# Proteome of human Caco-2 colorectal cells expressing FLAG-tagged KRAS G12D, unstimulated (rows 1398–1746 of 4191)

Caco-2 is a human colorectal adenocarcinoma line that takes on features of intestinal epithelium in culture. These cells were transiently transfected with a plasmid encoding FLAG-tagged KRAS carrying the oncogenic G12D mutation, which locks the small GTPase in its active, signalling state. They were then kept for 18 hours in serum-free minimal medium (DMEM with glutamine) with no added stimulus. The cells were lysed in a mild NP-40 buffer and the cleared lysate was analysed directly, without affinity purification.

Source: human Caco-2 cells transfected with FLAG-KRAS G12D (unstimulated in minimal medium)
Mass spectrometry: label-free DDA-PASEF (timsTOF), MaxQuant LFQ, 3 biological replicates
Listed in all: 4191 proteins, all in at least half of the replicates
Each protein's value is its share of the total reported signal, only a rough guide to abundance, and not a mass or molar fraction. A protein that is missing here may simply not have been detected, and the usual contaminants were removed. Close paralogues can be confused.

| Rank | Symbol | Amount (%) |
| --- | --- | --- |
| 1398 | GRWD1 | 0.013 |
| 1399 | PRCC | 0.013 |
| 1400 | SLC27A2 | 0.013 |
| 1401 | PFKFB2 | 0.013 |
| 1402 | SMNDC1 | 0.013 |
| 1403 | STK4 | 0.013 |
| 1404 | SPTLC2 | 0.013 |
| 1405 | SEC63 | 0.013 |
| 1406 | MRRF | 0.013 |
| 1407 | RAP1B/RAP1BL | 0.013 |
| 1408 | MCTS1 | 0.013 |
| 1409 | PFAS | 0.013 |
| 1410 | NUDCD1 | 0.013 |
| 1411 | NOP14 | 0.013 |
| 1412 | MPDU1 | 0.013 |
| 1413 | PRPS2 | 0.013 |
| 1414 | AP1S1 | 0.013 |
| 1415 | PSPH | 0.013 |
| 1416 | AHCYL1/AHCYL2 | 0.013 |
| 1417 | EMD | 0.013 |
| 1418 | DCTN1 | 0.013 |
| 1419 | XRN2 | 0.012 |
| 1420 | EXOSC7 | 0.012 |
| 1421 | STK10 | 0.012 |
| 1422 | ACSS2 | 0.012 |
| 1423 | NFATC2 | 0.012 |
| 1424 | MARK2 | 0.012 |
| 1425 | DYNC1LI2 | 0.012 |
| 1426 | BAIAP2L1 | 0.012 |
| 1427 | ARHGEF1 | 0.012 |
| 1428 | SCP2 | 0.012 |
| 1429 | SHTN1 | 0.012 |
| 1430 | TIPRL | 0.012 |
| 1431 | HNRNPDL | 0.012 |
| 1432 | NUP85 | 0.012 |
| 1433 | ZC3HAV1 | 0.012 |
| 1434 | PGM1 | 0.012 |
| 1435 | ERAP1 | 0.012 |
| 1436 | MSMO1 | 0.012 |
| 1437 | LARP4B | 0.012 |
| 1438 | AP1G1 | 0.012 |
| 1439 | ACADSB | 0.012 |
| 1440 | NFS1 | 0.012 |
| 1441 | TJAP1 | 0.012 |
| 1442 | ADNP | 0.012 |
| 1443 | GRSF1 | 0.012 |
| 1444 | SCARB2 | 0.012 |
| 1445 | POLB | 0.012 |
| 1446 | PCYT2 | 0.012 |
| 1447 | SUPT6H | 0.012 |
| 1448 | RNF40 | 0.012 |
| 1449 | PMPCB | 0.012 |
| 1450 | CDK11B/CDK11A | 0.012 |
| 1451 | CLIP2 | 0.012 |
| 1452 | LMNB1 | 0.012 |
| 1453 | GLG1 | 0.012 |
| 1454 | MAGOHB/MAGOH | 0.012 |
| 1455 | PPP4C | 0.012 |
| 1456 | PPP2R1B | 0.012 |
| 1457 | PDE12 | 0.012 |
| 1458 | LAMTOR1 | 0.012 |
| 1459 | CUL2 | 0.012 |
| 1460 | PITRM1 | 0.012 |
| 1461 | AP2B1 | 0.012 |
| 1462 | PRRC1 | 0.012 |
| 1463 | SORBS1 | 0.012 |
| 1464 | DNAJC3 | 0.012 |
| 1465 | TYMS | 0.012 |
| 1466 | KEAP1 | 0.012 |
| 1467 | KIF21A | 0.012 |
| 1468 | RRM2 | 0.012 |
| 1469 | UBA6 | 0.012 |
| 1470 | ELOVL5 | 0.012 |
| 1471 | WDR11 | 0.012 |
| 1472 | RBX1 | 0.012 |
| 1473 | LSM14B | 0.012 |
| 1474 | CDK5 | 0.012 |
| 1475 | ZW10 | 0.012 |
| 1476 | PIP4K2C | 0.012 |
| 1477 | PPP2R5E | 0.012 |
| 1478 | STOML2 | 0.012 |
| 1479 | PABPC4 | 0.012 |
| 1480 | NT5DC1 | 0.012 |
| 1481 | CPOX | 0.012 |
| 1482 | SF3A2 | 0.012 |
| 1483 | GFM1 | 0.012 |
| 1484 | PRTFDC1 | 0.012 |
| 1485 | MYO6 | 0.012 |
| 1486 | DYNLT3 | 0.012 |
| 1487 | PYM1 | 0.012 |
| 1488 | STAT3 | 0.012 |
| 1489 | RABGGTA | 0.012 |
| 1490 | FN3K | 0.012 |
| 1491 | ACOT2/ACOT1 | 0.012 |
| 1492 | ARFIP1 | 0.012 |
| 1493 | LSS | 0.012 |
| 1494 | UMPS | 0.012 |
| 1495 | PSAP | 0.012 |
| 1496 | ATP2B1 | 0.012 |
| 1497 | ATP6V1H | 0.012 |
| 1498 | NOB1 | 0.012 |
| 1499 | ATE1 | 0.012 |
| 1500 | CTBP2 | 0.012 |
| 1501 | DPYSL3 | 0.012 |
| 1502 | GALM | 0.012 |
| 1503 | GLOD4 | 0.012 |
| 1504 | H1-10 | 0.012 |
| 1505 | PIN1 | 0.012 |
| 1506 | TMEM97 | 0.012 |
| 1507 | MLF2 | 0.012 |
| 1508 | TUBGCP2 | 0.012 |
| 1509 | BCR | 0.012 |
| 1510 | GMPR2 | 0.012 |
| 1511 | EIF3K | 0.012 |
| 1512 | SMC3 | 0.012 |
| 1513 | RAVER1 | 0.012 |
| 1514 | SRPRA | 0.012 |
| 1515 | TCERG1 | 0.012 |
| 1516 | XPO7 | 0.012 |
| 1517 | PDHX | 0.012 |
| 1518 | RO60 | 0.012 |
| 1519 | GGCX | 0.012 |
| 1520 | PSMG2 | 0.012 |
| 1521 | ECHDC1 | 0.012 |
| 1522 | BABAM2 | 0.012 |
| 1523 | CNPY3 | 0.012 |
| 1524 | TNKS1BP1 | 0.012 |
| 1525 | EIF2AK2 | 0.011 |
| 1526 | DNMT1 | 0.011 |
| 1527 | IGF2BP2 | 0.011 |
| 1528 | EXOSC10 | 0.011 |
| 1529 | COPS6 | 0.011 |
| 1530 | DDX42 | 0.011 |
| 1531 | TWF2 | 0.011 |
| 1532 | DNAJC2 | 0.011 |
| 1533 | RAE1 | 0.011 |
| 1534 | ARFGEF2 | 0.011 |
| 1535 | RETREG3 | 0.011 |
| 1536 | PDPR | 0.011 |
| 1537 | PCYT1A | 0.011 |
| 1538 | TGOLN2 | 0.011 |
| 1539 | RIC8A | 0.011 |
| 1540 | HLTF | 0.011 |
| 1541 | ABCD3 | 0.011 |
| 1542 | DNAJC8 | 0.011 |
| 1543 | ENDOD1 | 0.011 |
| 1544 | FIP1L1 | 0.011 |
| 1545 | PEX5 | 0.011 |
| 1546 | THOP1 | 0.011 |
| 1547 | KLC1 | 0.011 |
| 1548 | HSBP1 | 0.011 |
| 1549 | TMEM43 | 0.011 |
| 1550 | SEPTIN10 | 0.011 |
| 1551 | HTATSF1 | 0.011 |
| 1552 | PRDX4 | 0.011 |
| 1553 | CSNK1A1/CSNK1A1L | 0.011 |
| 1554 | ACOT13 | 0.011 |
| 1555 | LCLAT1 | 0.011 |
| 1556 | GDI1 | 0.011 |
| 1557 | LMAN1 | 0.011 |
| 1558 | AP1M2 | 0.011 |
| 1559 | SPINT2 | 0.011 |
| 1560 | UCK2 | 0.011 |
| 1561 | AP3D1 | 0.011 |
| 1562 | CUL4B | 0.011 |
| 1563 | SNX3 | 0.011 |
| 1564 | NTPCR | 0.011 |
| 1565 | MYOF | 0.011 |
| 1566 | CKS1B | 0.011 |
| 1567 | ABHD14B | 0.011 |
| 1568 | USP22 | 0.011 |
| 1569 | MSH2 | 0.011 |
| 1570 | TXNDC17 | 0.011 |
| 1571 | GORASP2 | 0.011 |
| 1572 | WDR12 | 0.011 |
| 1573 | RNASEH2A | 0.011 |
| 1574 | RALY | 0.011 |
| 1575 | ALG5 | 0.011 |
| 1576 | FADD | 0.011 |
| 1577 | NADSYN1 | 0.011 |
| 1578 | BAIAP2 | 0.011 |
| 1579 | UBE2M | 0.011 |
| 1580 | CLPTM1 | 0.011 |
| 1581 | PLCB3 | 0.011 |
| 1582 | LRRFIP1 | 0.011 |
| 1583 | PUS1 | 0.011 |
| 1584 | YKT6 | 0.011 |
| 1585 | TIAL1 | 0.011 |
| 1586 | NAA25 | 0.011 |
| 1587 | HDAC2 | 0.011 |
| 1588 | RNF114 | 0.011 |
| 1589 | GATD3 | 0.011 |
| 1590 | NUFIP2 | 0.011 |
| 1591 | COG7 | 0.011 |
| 1592 | DECR1 | 0.011 |
| 1593 | NIBAN2 | 0.011 |
| 1594 | PPID | 0.011 |
| 1595 | THEM6 | 0.011 |
| 1596 | EHD4 | 0.011 |
| 1597 | ZYX | 0.011 |
| 1598 | KIFBP | 0.011 |
| 1599 | PFDN5 | 0.011 |
| 1600 | NT5C2 | 0.011 |
| 1601 | PSMF1 | 0.011 |
| 1602 | RFC4 | 0.011 |
| 1603 | MTX1 | 0.011 |
| 1604 | HNRNPUL2 | 0.011 |
| 1605 | ACADM | 0.011 |
| 1606 | SEC11A | 0.011 |
| 1607 | PAK1 | 0.011 |
| 1608 | S100A16 | 0.011 |
| 1609 | CRABP1 | 0.011 |
| 1610 | NAGA | 0.011 |
| 1611 | PRKCI | 0.011 |
| 1612 | HUWE1 | 0.011 |
| 1613 | ATP6V1D | 0.011 |
| 1614 | UCHL5 | 0.011 |
| 1615 | IRF3 | 0.011 |
| 1616 | PMPCA | 0.011 |
| 1617 | PDZK1/PDZK1P1 | 0.011 |
| 1618 | SH3BGRL3 | 0.011 |
| 1619 | SCYL1 | 0.011 |
| 1620 | EXOC8 | 0.011 |
| 1621 | BCAT2 | 0.011 |
| 1622 | LRWD1 | 0.011 |
| 1623 | GNB1 | 0.011 |
| 1624 | FYCO1 | 0.011 |
| 1625 | EXOSC6 | 0.011 |
| 1626 | PES1 | 0.011 |
| 1627 | FERMT1 | 0.011 |
| 1628 | IRF2BP2 | 0.011 |
| 1629 | AIP | 0.011 |
| 1630 | POLR2H | 0.01 |
| 1631 | AKR1B1 | 0.01 |
| 1632 | VWA3A | 0.01 |
| 1633 | U2SURP | 0.01 |
| 1634 | NUDCD2 | 0.01 |
| 1635 | CISD2 | 0.01 |
| 1636 | ERGIC1 | 0.01 |
| 1637 | SMARCA4 | 0.01 |
| 1638 | DTD1 | 0.01 |
| 1639 | HSP90AA4P | 0.01 |
| 1640 | CDK2 | 0.01 |
| 1641 | POLDIP3 | 0.01 |
| 1642 | MTHFD1L | 0.01 |
| 1643 | PPP3CA | 0.01 |
| 1644 | ARPC5 | 0.01 |
| 1645 | GNL1 | 0.01 |
| 1646 | NSF | 0.01 |
| 1647 | PLPBP | 0.01 |
| 1648 | USP10 | 0.01 |
| 1649 | AURKA | 0.01 |
| 1650 | TRNT1 | 0.01 |
| 1651 | FBLN1 | 0.01 |
| 1652 | TMEM214 | 0.01 |
| 1653 | TMEM33 | 0.01 |
| 1654 | TIA1 | 0.01 |
| 1655 | VPS26B | 0.01 |
| 1656 | PTPN11 | 0.01 |
| 1657 | OXSR1 | 0.01 |
| 1658 | AP1S3 | 0.01 |
| 1659 | TNS3 | 0.01 |
| 1660 | LYAR | 0.01 |
| 1661 | ANXA6 | 0.01 |
| 1662 | EPB41L1 | 0.01 |
| 1663 | SNX17 | 0.01 |
| 1664 | FOXK1 | 0.01 |
| 1665 | PHB2 | 0.01 |
| 1666 | UTP4 | 0.01 |
| 1667 | MYDGF | 0.01 |
| 1668 | AKAP8L | 0.01 |
| 1669 | OGT | 0.01 |
| 1670 | CWC15 | 0.01 |
| 1671 | CAPNS1 | 0.01 |
| 1672 | TFB2M | 0.01 |
| 1673 | NUCB1 | 0.01 |
| 1674 | RAB3GAP1 | 0.01 |
| 1675 | PHPT1 | 0.01 |
| 1676 | SNX1 | 0.01 |
| 1677 | AKR1C1 | 0.01 |
| 1678 | GBF1 | 0.01 |
| 1679 | SCAF8 | 0.01 |
| 1680 | DBN1 | 0.01 |
| 1681 | ATL2 | 0.01 |
| 1682 | ERC1 | 0.01 |
| 1683 | SRSF6 | 0.01 |
| 1684 | RAP1GDS1 | 0.01 |
| 1685 | DYNLRB1 | 0.01 |
| 1686 | TMX2 | 0.01 |
| 1687 | USP9X | 0.01 |
| 1688 | PPP1R2/PPP1R2B | 0.01 |
| 1689 | CDC123 | 0.01 |
| 1690 | REXO2 | 0.01 |
| 1691 | TUBG1/TUBG2 | 0.01 |
| 1692 | DCUN1D5 | 0.01 |
| 1693 | PBDC1 | 0.01 |
| 1694 | THYN1 | 0.01 |
| 1695 | PITPNA | 0.0099 |
| 1696 | RPP30 | 0.0099 |
| 1697 | HSPA14 | 0.0099 |
| 1698 | GAPVD1 | 0.0099 |
| 1699 | UBA5 | 0.0099 |
| 1700 | RHPN2 | 0.0099 |
| 1701 | LAMA5 | 0.0099 |
| 1702 | EBNA1BP2 | 0.0098 |
| 1703 | MAD2L1 | 0.0098 |
| 1704 | GALNT3 | 0.0098 |
| 1705 | DERA | 0.0098 |
| 1706 | KLC4 | 0.0098 |
| 1707 | AP2M1 | 0.0098 |
| 1708 | PRKAG1 | 0.0098 |
| 1709 | RALB | 0.0098 |
| 1710 | GPKOW | 0.0098 |
| 1711 | SRRM2 | 0.0098 |
| 1712 | SHROOM2 | 0.0098 |
| 1713 | LARS2 | 0.0098 |
| 1714 | ARL6IP1 | 0.0098 |
| 1715 | ARPC1A | 0.0098 |
| 1716 | EXOSC4 | 0.0098 |
| 1717 | PPFIA1 | 0.0097 |
| 1718 | SRRM1 | 0.0097 |
| 1719 | CNOT1 | 0.0097 |
| 1720 | EPB41L2 | 0.0097 |
| 1721 | GRB2 | 0.0097 |
| 1722 | RAB3B | 0.0097 |
| 1723 | CDC5L | 0.0097 |
| 1724 | MRPS7 | 0.0097 |
| 1725 | ALG1 | 0.0097 |
| 1726 | GTPBP1 | 0.0097 |
| 1727 | CIAPIN1 | 0.0097 |
| 1728 | ACOT9 | 0.0097 |
| 1729 | VPS13C | 0.0097 |
| 1730 | COPS8 | 0.0097 |
| 1731 | WDFY1 | 0.0096 |
| 1732 | PUS7 | 0.0096 |
| 1733 | POLD1 | 0.0096 |
| 1734 | TATDN1 | 0.0096 |
| 1735 | DRG2 | 0.0096 |
| 1736 | DNAJA3 | 0.0096 |
| 1737 | MAPK3 | 0.0096 |
| 1738 | GNL3 | 0.0096 |
| 1739 | KDM1A | 0.0096 |
| 1740 | GLUL | 0.0096 |
| 1741 | BIRC6 | 0.0096 |
| 1742 | VDAC1 | 0.0096 |
| 1743 | PANK4 | 0.0096 |
| 1744 | ZC3HAV1L | 0.0096 |
| 1745 | CDK7 | 0.0096 |
| 1746 | HNRNPLL | 0.0095 |